# Metabolites detected in cecal contents of control C57BL/6 mice (negative-mode LC-MS)

Cecal contents were collected from C57BL/6 mice that drank plain water for 24 hours, as the untreated group of a study on amoxicillin and the gut microbiota. The cecum is the main fermentation chamber of the mouse gut, densely populated by anaerobic bacteria. Samples were analysed by untargeted reversed-phase LC-MS/MS in negative ion mode.

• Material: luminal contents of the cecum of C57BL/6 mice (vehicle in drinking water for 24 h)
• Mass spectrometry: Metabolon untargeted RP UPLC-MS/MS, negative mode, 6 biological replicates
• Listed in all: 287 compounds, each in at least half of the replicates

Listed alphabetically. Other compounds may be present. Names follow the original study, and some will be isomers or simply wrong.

| compound | detected in |
| --- | --- |
| 1,5-Anhydroglucitol | 6/6 |
| 1-Methyl-5-imidazolelactic acid | 6/6 |
| 1-Methyl-beta-carboline-3-carboxylic acid | 6/6 |
| 10-Hydroxystearic acid | 6/6 |
| 12,13-DiHOME | 6/6 |
| 12-Dehydrocholic acid | 6/6 |
| 12-Ketolithocholic acid | 6/6 |
| 13-HODE or 9-HODE | 6/6 |
| 16-Hydroxypalmitic acid | 6/6 |
| 2',3'-Cyclic AMP | 4/6 |
| 2',3'-Cyclic GMP | 6/6 |
| 2',3'-Cyclic UMP | 6/6 |
| 2'-Deoxyuridine | 6/6 |
| 2,3-Dihydroxy-5-methylthio-4-pentenoic acid (tentative) | 3/6 |
| 2,4,6-Trihydroxybenzoic acid | 6/6 |
| 2-Hydroxy-3-methylvaleric acid | 6/6 |
| 2-Hydroxydecanoic acid | 6/6 |
| 2-Hydroxyisocaproic acid | 6/6 |
| 2-Hydroxymyristic acid | 6/6 |
| 2-Hydroxyoctanoic acid | 4/6 |
| 2-Hydroxyoleic acid | 6/6 |
| 2-Hydroxypalmitic acid | 6/6 |
| 2-Hydroxysebacic acid | 6/6 |
| 2-Hydroxystearic acid | 6/6 |
| 2-Methylcitric acid or Homocitric acid | 6/6 |
| 2-Oxindole-3-acetic acid | 6/6 |
| 2-Oxoadipic acid | 6/6 |
| 3'-AMP | 5/6 |
| 3'-GMP | 6/6 |
| 3-(3-Hydroxyphenyl)propionic acid | 6/6 |
| 3-(3-Hydroxyphenyl)propionic acid sulfate | 6/6 |
| 3-(4-Hydroxyphenyl)propionic acid | 6/6 |
| 3-Dehydrodeoxycholic acid | 6/6 |
| 3-Deoxy-D-manno-octulosonic acid | 6/6 |
| 3-Hydroxyarachidic acid (tentative) | 6/6 |
| 3-Hydroxybehenic acid (tentative) | 6/6 |
| 3-Hydroxyhexadecanoic acid | 6/6 |
| 3-Hydroxyoctanoic acid | 6/6 |
| 3-Hydroxyoleic acid (tentative) | 6/6 |
| 3-Hydroxysebacic acid | 6/6 |
| 3-Hydroxystearic acid | 6/6 |
| 3-Hydroxytetradecanoic acid | 6/6 |
| 3-Indoleglyoxylic acid | 6/6 |
| 3-Methyl-2-oxopentanoic acid | 6/6 |
| 3-Phenylpropanoic acid | 6/6 |
| 3beta-Hydroxy-5-cholestenoic acid | 6/6 |
| 4-Chlorobenzoic acid | 6/6 |
| 4-Hydroxybenzaldehyde | 6/6 |
| 4-Hydroxyphenylacetic acid | 6/6 |
| 4-Hydroxyphenylpyruvic acid | 6/6 |
| 4-Methyl-2-oxopentanoic acid | 6/6 |
| 4-Pyridoxic acid | 6/6 |
| 4-Thiouracil | 6/6 |
| 5,6-Dihydrouridine | 6/6 |
| 5-HEPE | 5/6 |
| 5-HETE | 5/6 |
| 5-HETrE | 6/6 |
| 5-Hydroxypicolinic acid | 6/6 |
| 5-Methyluridine | 6/6 |
| 5alpha-Pregnane-3beta,20alpha-diol disulfate | 3/6 |
| 6-Oxolithocholic acid | 6/6 |
| 6beta-Hydroxylithocholic acid | 6/6 |
| 7-Ketodeoxycholic acid | 6/6 |
| 7alpha-Hydroxy-3-oxo-4-cholestenoic acid | 5/6 |
| 8-Hydroxyoctanoic acid | 6/6 |
| 9,10-DiHOME | 6/6 |
| Aconitic acid | 6/6 |
| Adenylyl-(3'-5')-cytidine | 6/6 |
| Adenylyl-(3'-5')-uridine | 6/6 |
| Adenylyladenosine (tentative) | 6/6 |
| Adenylylguanosine (tentative) | 6/6 |
| Ala-Ile-Ala | 6/6 |
| Apigenin | 6/6 |
| Azelaic acid | 6/6 |
| Benzoic acid | 6/6 |
| beta-Citrylglutamic acid | 6/6 |
| beta-Muricholic acid | 6/6 |
| Biochanin A | 5/6 |
| Biopterin | 6/6 |
| Butyric acid or Isobutyric acid | 6/6 |
| Catechol sulfate | 6/6 |
| Chenodeoxycholic acid sulfate | 6/6 |
| Cholic acid sulfate | 6/6 |
| Citric acid | 6/6 |
| Coumestrol | 6/6 |
| Cyclic AMP-GMP | 4/6 |
| Cyclo(Pro-Arg) (tentative) | 6/6 |
| Cytidine 2',3'-cyclic phosphate | 6/6 |
| Cytidylyl-(3'-5')-adenosine | 6/6 |
| Cytidylyl-(3'-5')-guanosine | 6/6 |
| Cytidylylcytidine (tentative) | 6/6 |
| Cytidylyluridine (tentative) | 6/6 |
| Daidzein | 6/6 |
| Dehydrolithocholic acid | 6/6 |
| Deoxycholic acid | 6/6 |
| Deoxycholic acid 3-sulfate | 5/6 |
| Deoxyguanosine | 6/6 |
| Deoxyinosine | 6/6 |
| DGMG 16:0 (tentative) | 6/6 |
| Dihydroferulic acid | 6/6 |
| DIMBOA | 4/6 |
| Diosmetin | 4/6 |
| Docosanedioic acid | 6/6 |
| Dodecanedioic acid | 6/6 |
| Eicosanedioic acid | 6/6 |
| Enterodiol | 6/6 |
| Enterolactone | 6/6 |
| Enterolactone sulfate | 6/6 |
| Equol | 6/6 |
| Erythrose | 4/6 |
| Ethyl alpha-glucopyranoside | 6/6 |
| Ethyl beta-glucopyranoside | 5/6 |
| FA 10:0 | 6/6 |
| FA 12:0 | 6/6 |
| FA 12:1;DC (tentative) | 6/6 |
| FA 14:1 | 6/6 |
| FA 14:2 (tentative) | 6/6 |
| FA 15:0 | 6/6 |
| FA 16:1;DC (tentative) | 6/6 |
| FA 16:2 | 6/6 |
| FA 16:3 | 6/6 |
| FA 17:0 | 6/6 |
| FA 17:1 | 6/6 |
| FA 18:3 | 6/6 |
| FA 19:0 | 6/6 |
| FA 19:1 | 6/6 |
| FA 20:0 | 6/6 |
| FA 20:1 | 6/6 |
| FA 20:2 | 6/6 |
| FA 20:3 | 6/6 |
| FA 22:1 | 6/6 |
| FA 22:2 | 6/6 |
| FA 22:3 (tentative) | 6/6 |
| FA 22:5 | 6/6 |
| FA 24:6 | 6/6 |
| FA 6:0 | 6/6 |
| FA 7:0 | 6/6 |
| FA 8:0 | 6/6 |
| FAD | 5/6 |
| Ferulic acid | 6/6 |
| FMN | 6/6 |
| Formononetin | 6/6 |
| Genistein | 6/6 |
| Gentisic acid | 6/6 |
| Glycerol | 6/6 |
| Guanosine | 6/6 |
| Guanylyl-(3'-5')-adenosine (tentative) | 5/6 |
| Guanylyl-(3'-5')-uridine | 6/6 |
| Guanylylcytidine | 6/6 |
| Heptadecanedioic acid | 6/6 |
| Hexadecanedioic acid | 6/6 |
| Histidine | 6/6 |
| Hydroxyundecanedioic acid (tentative) | 6/6 |
| Hyocholic acid | 6/6 |
| Hyodeoxycholic acid | 6/6 |
| I-Urobilinogen | 5/6 |
| Indole-3-carboxaldehyde | 6/6 |
| Indole-3-carboxylic acid | 6/6 |
| Indoleacetic acid | 6/6 |
| Indolelactic acid | 6/6 |
| Isobutyrylglycine | 6/6 |
| Isohyodeoxycholic acid | 6/6 |
| Isoleucylglycine | 6/6 |
| Isoursodeoxycholic acid sulfate | 5/6 |
| Isovaleric acid | 6/6 |
| Isovalerylglycine | 6/6 |
| Isoxanthohumol | 5/6 |
| Kynurenic acid | 6/6 |
| Lactobacillic acid | 6/6 |
| Leu-Val-Val | 6/6 |
| Linoleic acid | 6/6 |
| Lithocholic acid | 6/6 |
| LPA 16:0 | 6/6 |
| LPA 18:0 | 6/6 |
| LPA 18:2 (tentative) | 6/6 |
| LPE 14:0 | 5/6 |
| LPE P-18:1 (tentative) | 6/6 |
| LPG 16:0 (tentative) | 6/6 |
| LPG 18:0 | 6/6 |
| LPG 18:1 (tentative) | 6/6 |
| Malic acid | 6/6 |
| Mead acid | 6/6 |
| MG 14:0 | 6/6 |
| MG 15:0 | 6/6 |
| MG 16:0 | 6/6 |
| MG 16:0;O (tentative) | 6/6 |
| MG 17:0 | 6/6 |
| MG 17:1 (tentative) | 6/6 |
| MG 18:1 | 6/6 |
| MG 18:2 | 6/6 |
| MG 18:3 | 6/6 |
| MGMG 16:0 (tentative) | 6/6 |
| MGMG 18:2 (tentative) | 6/6 |
| Myristic acid | 6/6 |
| N-Acetyl-3-methylhistidine (tentative) | 6/6 |
| N-Acetyl-beta-glucosaminylamine | 6/6 |
| N-Acetylaspartic acid | 6/6 |
| N-Acetylaspartylglutamic acid | 6/6 |
| N-Acetylisoleucine | 6/6 |
| N-Acetylleucine | 6/6 |
| N-Acetylmethionine | 6/6 |
| N-Acetylmuramic acid | 6/6 |
| N-Acetylphenylalanine | 6/6 |
| N-Acetylpyrraline | 6/6 |
| N-Acetyltaurine | 6/6 |
| N-Acetylthreonine | 6/6 |
| N-Acetyltryptophan | 6/6 |
| N-Acetyltyrosine | 6/6 |
| N-Acetylvaline | 6/6 |
| N-Butyrylisoleucine | 6/6 |
| N-Butyrylleucine | 6/6 |
| N-Butyrylphenylalanine | 6/6 |
| N-delta-Acetylornithine | 6/6 |
| N-Formylmethionine | 6/6 |
| N-Formylphenylalanine | 6/6 |
| N-Linoleoylglycine | 5/6 |
| N-Linoleoylserine (tentative) | 6/6 |
| N-Linoleoyltaurine (tentative) | 6/6 |
| N-Myristoyltaurine (tentative) | 5/6 |
| N-Oleoylalanine | 6/6 |
| N-Oleoylserine | 6/6 |
| N-Oleoyltaurine | 6/6 |
| N-Palmitoleoyltaurine (tentative) | 6/6 |
| N-Palmitoylglycine | 6/6 |
| N-Palmitoyltaurine | 6/6 |
| N-Stearoyltaurine | 6/6 |
| N-Succinyl-phenylalanine | 6/6 |
| N-Succinylisoleucine | 3/6 |
| N-Succinylleucine | 5/6 |
| N2,N6-Diacetyllysine | 6/6 |
| N2-Acetyllysine | 6/6 |
| N6-Acetyllysine | 6/6 |
| N6-Carbamoylthreonyladenosine | 3/6 |
| Nonadecanoic acid | 6/6 |
| Octadecanedioic acid | 6/6 |
| Octadecenedioic acid | 6/6 |
| Oleic acid or Vaccenic acid | 6/6 |
| Oleoyl ethanolamide | 6/6 |
| Oxalic acid | 6/6 |
| p-Cresol sulfate | 6/6 |
| Palmitic acid | 6/6 |
| Palmitoleic acid | 6/6 |
| Pentadecanoic acid | 6/6 |
| Phenol glucuronide | 6/6 |
| Phenol sulfate | 5/6 |
| Phenylacetic acid | 6/6 |
| Phenylacetylglycine | 3/6 |
| Phenylacetyltaurine | 6/6 |
| Phenyllactic acid | 6/6 |
| Pregnenetriol disulfate (tentative) | 4/6 |
| Pseudouridine | 6/6 |
| Pyroglutamic acid | 6/6 |
| Pyroglutamylalanine (tentative) | 6/6 |
| Sebacic acid | 6/6 |
| Sinapic acid | 6/6 |
| Stearic acid | 6/6 |
| Stearidonic acid | 6/6 |
| Sulfate (tentative) | 6/6 |
| Syringic acid | 6/6 |
| Tartronic acid | 6/6 |
| Taurochenodeoxycholic acid sulfate | 6/6 |
| Taurocholenate sulfate (tentative) | 6/6 |
| Taurodeoxycholic acid 3-sulfate | 5/6 |
| Taurolithocholic acid 3-sulfate | 5/6 |
| Tauroursodeoxycholic acid sulfate | 6/6 |
| Tetradecanedioic acid | 6/6 |
| Thymidine | 6/6 |
| Thymine | 6/6 |
| TMP | 6/6 |
| Tyrosine O-sulfate | 6/6 |
| Tyrosol | 6/6 |
| Tyrosylglycine | 6/6 |
| Undecanedioic acid | 6/6 |
| Undecanoic acid | 6/6 |
| Uridine | 6/6 |
| Uridylyl-(3'-5')-adenosine | 6/6 |
| Uridylyl-(3'-5')-guanosine | 6/6 |
| Uridylyl-(3'-5')-uridine | 6/6 |
| Uridylylcytidine (tentative) | 6/6 |
| Ursocholic acid | 6/6 |
| Val-Val-Ala | 6/6 |
| Valeric acid | 6/6 |
| Valerylglycine | 6/6 |
| Valylglycine | 6/6 |
| Vanillic acid | 6/6 |
| Vanillin | 6/6 |
| Xanthosine | 6/6 |

Fermentation products such as butyric or isobutyric, valeric and isovaleric acids are present, as is the bacterial cell-wall sugar N-acetylmuramic acid. Bile acids here are largely unconjugated or sulfated forms, in line with efficient bacterial deconjugation in the large intestine.